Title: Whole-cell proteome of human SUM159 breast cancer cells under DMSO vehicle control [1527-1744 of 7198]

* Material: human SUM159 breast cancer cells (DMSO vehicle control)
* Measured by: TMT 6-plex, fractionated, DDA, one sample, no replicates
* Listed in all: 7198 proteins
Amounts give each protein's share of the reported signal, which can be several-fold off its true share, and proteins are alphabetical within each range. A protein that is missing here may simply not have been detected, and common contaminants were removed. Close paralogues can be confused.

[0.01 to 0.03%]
* Uncharacterized protein (A0A096LPI6)
* L-aminoadipate-semialdehyde dehydrogenase-phosphopantetheinyl transferase (AASDHPPT)
* Aminoacylase-1 (ACY1)
* Adhesion G protein-coupled receptor E5 (ADGRE5)
* Adenylosuccinate lyase (ADSL)
* Aminoacyl tRNA synthase complex-interacting multifunctional protein 2 (AIMP2)
* A-kinase anchor protein 9 (AKAP9)
* Aldo-keto reductase family 1 member C2 (AKR1C2)
* Aldehyde dehydrogenase X, mitochondrial (ALDH1B1)
* Aldehyde dehydrogenase family 3 member A2 (ALDH3A2)
* Annexin A8 (ANXA8)
* AP-2 complex subunit alpha-2 (AP2A2)
* ADP-ribosylation factor GTPase-activating protein 3 (ARFGAP3)
* Brefeldin A-inhibited guanine nucleotide-exchange protein 2 (ARFGEF2)
* Rho GTPase-activating protein 35 (ARHGAP35)
* Actin-related protein 2/3 complex subunit 1B (ARPC1B)
* Sodium/potassium-transporting ATPase subunit beta-1 (ATP1B1)
* ATP synthase peripheral stalk subunit OSCP, mitochondrial (ATP5PO)
* V-type proton ATPase subunit E 1 (ATP6V1E1)
* Ataxin-2 (ATXN2)
* Dual E2 ubiquitin-conjugating enzyme/E3 ubiquitin-protein ligase BIRC6 (BIRC6)
* Biliverdin reductase A (BLVRA)
* Calmodulin-regulated spectrin-associated protein 2 (CAMSAP2)
* Macrophage-capping protein (CAPG)
* Cadherin-13 (CDH13)
* Centrosomal protein of 55 kDa (CEP55)
* CLIP-associating protein 2 (CLASP2)
* CAP-Gly domain-containing linker protein 2 (CLIP2)
* Methylosome subunit pICln (CLNS1A)
* ATP-dependent clpX-like chaperone, mitochondrial (CLPX)
* Cytochrome c oxidase assembly factor 7 (COA7)
* Coatomer protein complex, subunit epsilon, isoform CRA_g (COPE)
* Coatomer subunit gamma-2 (COPG2)
* COP9 signalosome complex subunit 2 (COPS2)
* COP9 signalosome complex subunit 3 (COPS3)
* Oxygen-dependent coproporphyrinogen-III oxidase, mitochondrial (CPOX)
* Carbamoyl-phosphate synthase [ammonia], mitochondrial (CPS1)
* Cleavage and polyadenylation specificity factor subunit 1 (CPSF1)
* Cleavage and polyadenylation specificity factor subunit 2 (CPSF2)
* Cleavage and polyadenylation specificity factor subunit 3 (CPSF3)
* Tyrosine-protein kinase CSK (CSK)
* Casein kinase II subunit beta (CSNK2B)
* RNA polymerase-associated protein CTR9 homolog (CTR9)
* Cathepsin B (CTSB)
* CTTNBP2 N-terminal-like protein (CTTNBP2NL)
* Homeobox protein cut-like 1 (CUX1)
* Aspartate--tRNA ligase, mitochondrial (DARS2)
* Acyl-CoA-binding protein (DBI)
* Spliceosome RNA helicase DDX39B (DDX39B)
* Probable ATP-dependent RNA helicase DDX47 (DDX47)
* Probable ATP-dependent RNA helicase DDX52 (DDX52)
* Probable ATP-dependent RNA helicase DDX56 (DDX56)
* Pre-mRNA-splicing factor ATP-dependent RNA helicase DHX16 (DHX16)
* Probable ATP-dependent RNA helicase DHX37 (DHX37)
* Pre-mRNA-splicing factor ATP-dependent RNA helicase PRP16 (DHX38)
* DnaJ homolog subfamily C member 21 (DNAJC21)
* DnaJ homolog subfamily C member 3 (DNAJC3)
* Deoxynucleotidyltransferase terminal-interacting protein 2 (DNTTIP2)
* Thymidylate kinase (DTYMK)
* Deoxyuridine 5'-triphosphate nucleotidohydrolase, mitochondrial (DUT)
* Translation initiation factor eIF2B subunit beta (EIF2B2)
* Translation initiation factor eIF2B subunit delta (EIF2B4)
* Eukaryotic translation initiation factor 2D (EIF2D)
* Eukaryotic translation initiation factor 4E type 2 (EIF4E2)
* Ribosomal RNA small subunit methyltransferase NEP1 (EMG1)
* Endoplasmic reticulum-Golgi intermediate compartment protein 1 (ERGIC1)
* Enhancer of rudimentary homolog (ERH)
* Extended synaptotagmin-2 (ESYT2)
* Exocyst complex component 1 (EXOC1)
* Four and a half LIM domains protein 2 (FHL2)
* Pre-mRNA 3'-end-processing factor FIP1 (FIP1L1)
* Flotillin-1 (FLOT1)
* Protein FRG1 (FRG1)
* GTPase-activating protein and VPS9 domain-containing protein 1 (GAPVD1)
* Transcriptional repressor p66-alpha (GATAD2A)
* Golgi-specific brefeldin A-resistance guanine nucleotide exchange factor 1 (GBF1)
* Glyoxalase domain-containing protein 4 (GLOD4)
* Glutathione S-transferase kappa 1 (GSTK1)
* Histone H1.0 (H1-0)
* Histone deacetylase 2 (HDAC2)
* HLA class I histocompatibility antigen, A alpha chain (HLA-A)
* High mobility group nucleosome-binding domain-containing protein 5 (HMGN5)
* Hippocalcin-like protein 1 (HPCAL1)
* Hypoxanthine-guanine phosphoribosyltransferase (HPRT1)
* Very-long-chain 3-oxoacyl-CoA reductase (HSD17B12)
* 2-hydroxyacyl-CoA lyase 2 (ILVBL)
* Importin-4 (IPO4)
* Isovaleryl-CoA dehydrogenase, mitochondrial (IVD)
* Lysine-specific histone demethylase 1A (KDM1A)
* Kinesin-like protein KIF20A (KIF20A)
* Delta(14)-sterol reductase LBR (LBR)
* Inner nuclear membrane protein Man1 (LEMD3)
* Lipopolysaccharide-responsive and beige-like anchor protein (LRBA)
* Large subunit GTPase 1 homolog (LSG1)
* MAP7 domain-containing protein 3 (MAP7D3)
* Muscleblind-like protein 1 (MBNL1)
* eEF1A lysine and N-terminal methyltransferase (METTL13)
* MICAL-like protein 1 (MICALL1)
* Protein MIX23 (MIX23)
* Afadin (MLLT4)
* Helicase MOV-10 (MOV10)
* U3 small nucleolar ribonucleoprotein protein MPP10 (MPHOSPH10)
* Large ribosomal subunit protein uL24m (MRPL24)
* 39S ribosomal protein L3, mitochondrial (MRPL3)
* Large ribosomal subunit protein mL44 (MRPL44)
* Large ribosomal subunit protein uL29m (MRPL47)
* Small ribosomal subunit protein mS26 (MRPS26)
* Small ribosomal subunit protein mS35 (MRPS35)
* Small ribosomal subunit protein uS5m (MRPS5)
* Metastasis-associated protein MTA1 (MTA1)
* Mitochondrial carrier homolog 2 (MTCH2)
* Serine/threonine-protein kinase mTOR (MTOR)
* Alpha-soluble NSF attachment protein (NAPA)
* Kinetochore protein NDC80 homolog (NDC80)
* E3 ubiquitin-protein ligase NEDD4 (NEDD4)
* Negative elongation factor B (NELFB)
* Ribosome quality control complex subunit NEMF (NEMF)
* Na(+)/H(+) exchange regulatory cofactor NHE-RF1 (NHERF1)
* Nucleolar protein 10 (NOL10)
* Cleavage and polyadenylation specificity factor subunit 5 (NUDT21)
* Nucleoporin NUP188 (NUP188)
* Nuclear pore complex protein Nup85 (NUP85)
* Nucleolar and spindle-associated protein 1 (NUSAP1)
* Nuclear RNA export factor 1 (NXF1)
* Protein O-GlcNAcase (OGA)
* Prolyl 3-hydroxylase 1 (P3H1)
* Prolyl 4-hydroxylase subunit alpha-1 (P4HA1)
* Prolyl 4-hydroxylase subunit alpha-2 (P4HA2)
* Phosducin-like protein 3 (PDCL3)
* Pyruvate dehydrogenase phosphatase regulatory subunit, mitochondrial (PDPR)
* ATP-dependent 6-phosphofructokinase, liver type (PFKL)
* Membrane-associated progesterone receptor component 1 (PGRMC1)
* PHD finger protein 3 (PHF3)
* Phosphatidylinositol-binding clathrin assembly protein (PICALM)
* Phosphatidylinositol 3-kinase regulatory subunit alpha (PIK3R1)
* Serine/threonine-protein kinase N2 (PKN2)
* Serine/threonine-protein kinase PLK1 (PLK1)
* Phosphomannomutase 2 (PMM2)
* DNA polymerase (POLD1)
* DNA-directed RNA polymerase I subunit RPA34 (POLR1G)
* Liprin-alpha-1 (PPFIA1)
* Peptidyl-prolyl cis-trans isomerase H (PPIH)
* Peptidyl-prolyl cis-trans isomerase-like 1 (PPIL1)
* Phostensin (PPP1R18)
* Serine/threonine-protein kinase PRP4 homolog (PRP4K)
* Protein PRRC1 (PRRC1)
* Proteasome subunit beta type-1 (PSMB1)
* Proteasome assembly chaperone 1 (PSMG1)
* Tyrosine-protein phosphatase non-receptor type 12 (PTPN12)
* KH domain-containing RNA-binding protein QKI (QKI)
* Rab11 family-interacting protein 1 (RAB11FIP1)
* Rab3 GTPase-activating protein catalytic subunit (RAB3GAP1)
* Rab GTPase-activating protein 1 (RABGAP1)
* Ran-binding protein 3 (RANBP3)
* Ras GTPase-activating protein 2 (RASA2)
* RNA-binding protein 12B (RBM12B)
* RNA-binding protein 26 (RBM26)
* Ribosomal oxygenase 2 (RIOX2)
* Regulator of microtubule dynamics protein 3 (RMDN3)
* Ribosome production factor 2 homolog (RPF2)
* Large ribosomal subunit protein uL15 (RPL27A)
* Large ribosomal subunit protein uL29 (RPL35)
* Ribosome biogenesis regulatory protein homolog (RRS1)
* Remodeling and spacing factor 1 (RSF1)
* Reticulon-1 (RTN1)
* Phosphatidylinositol-3-phosphatase SAC1 (SACM1L)
* Splicing factor, arginine/serine-rich 19 (SCAF1)
* Secretory carrier-associated membrane protein 1 (SCAMP1)
* N-terminal kinase-like protein (SCYL1)
* 45 kDa calcium-binding protein (SDF4)
* Protein transport protein Sec23B (SEC23B)
* Protein transport protein Sec24C (SEC24C)
* Translocation protein SEC62 (SEC62)
* Actin-histidine N-methyltransferase (SETD3)
* Splicing factor 3A subunit 2 (SF3A2)
* Superkiller complex protein 3 (SKIC3)
* Mitochondrial glutamate carrier 1 (SLC25A22)
* Structural maintenance of chromosomes protein 6 (SMC6)
* U2 small nuclear ribonucleoprotein B'' (SNRPB2)
* Cytospin-A (SPECC1L)
* Signal recognition particle 19 kDa protein (SRP19)
* Signal recognition particle 9 kDa protein (SRP9)
* SRSF protein kinase 1 (SRPK1)
* Cohesin subunit SA-2 (STAG2)
* Signal transducing adapter molecule 1 (STAM)
* Serine/threonine-protein kinase 10 (STK10)
* Striatin (STRN)
* Syntaxin-binding protein 2 (STXBP2)
* ATP-dependent RNA helicase SUPV3L1, mitochondrial (SUPV3L1)
* Transforming acidic coiled-coil-containing protein 1 (TACC1)
* Putative deoxyribonuclease TATDN1 (TATDN1)
* TBC1 domain family member 5 (TBC1D5)
* F-box-like/WD repeat-containing protein TBL1XR1 (TBL1XR1)
* Transcription elongation factor A protein-like 3 (TCEAL3)
* THUMP domain-containing protein 1 (THUMPD1)
* Transmembrane emp24 domain-containing protein 2 (TMED2)
* Voltage-gated monoatomic cation channel TMEM109 (TMEM109)
* Tensin-3 (TNS3)
* Telomerase RNA component interacting RNase (TRIR)
* CCA tRNA nucleotidyltransferase 1, mitochondrial (TRNT1)
* Elongation factor Ts, mitochondrial (TSFM)
* Tumor susceptibility gene 101 protein (TSG101)
* Gamma-tubulin complex component 2 (TUBGCP2)
* UDP-N-acetylhexosamine pyrophosphorylase (UAP1)
* NEDD8-activating enzyme E1 catalytic subunit (UBA3)
* NEDD8-conjugating enzyme Ubc12 (UBE2M)
* Ubiquitin-conjugating enzyme E2 S (UBE2S)
* U3 small nucleolar RNA-associated protein 4 homolog (UTP4)
* U3 small nucleolar RNA-associated protein 6 homolog (UTP6)
* Vasodilator-stimulated phosphoprotein (VASP)
* pre-mRNA 3' end processing protein WDR33 (WDR33)
* WD repeat-containing protein 70 (WDR70)
* Xaa-Pro aminopeptidase 1 (XPNPEP1)
* Synaptobrevin homolog YKT6 (YKT6)
* 3'-5' RNA helicase YTHDC2 (YTHDC2)
* YTH domain-containing family protein 3 (YTHDF3)
* Zinc finger CCCH domain-containing protein 13 (ZC3H13)
* Zinc finger CCCH domain-containing protein 4 (ZC3H4)